Macaca mulatta NAPG (Gamma-soluble NSF attachment protein)

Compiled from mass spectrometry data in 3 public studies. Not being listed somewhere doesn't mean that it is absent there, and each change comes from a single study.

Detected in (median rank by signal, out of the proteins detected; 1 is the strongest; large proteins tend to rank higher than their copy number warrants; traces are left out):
superior temporal gyrus | rank 410 of 6000 (1 study)
supramarginal gyrus | rank 430 of 6200 (1 study)
frontal pole | rank 450 of 6000 (1 study)
hippocampus | rank 470 of 5800 (1 study)
hypothalamus | rank 510 of 6100 (1 study)
entorhinal cortex | rank 460 of 1300 (1 study)
dorsolateral prefrontal cortex | rank 460 of 1100 (1 study)
pituitary gland | rank 1200 of 7200 (1 study)
primary visual cortex | rank 520 of 1200 (1 study)
carotid artery | rank 1300 of 4500 (1 study)
adrenal gland | rank 1600 of 7100 (1 study)
cecum | rank 1800 of 6500 (1 study)
duodenum | rank 2100 of 5900 (1 study)
lung | rank 2500 of 6200 (1 study)
kidney | rank 2500 of 5900 (1 study)
spleen | rank 2600 of 6400 (1 study)
thymus | rank 2800 of 6800 (1 study)
liver | rank 2700 of 4900 (1 study)
ileocecum | rank 3500 of 5300 (1 study)

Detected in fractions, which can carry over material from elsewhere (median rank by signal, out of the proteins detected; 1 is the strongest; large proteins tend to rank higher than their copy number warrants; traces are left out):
prefrontal cortex, heat-stable fraction | rank 290 of 1200 (1 study)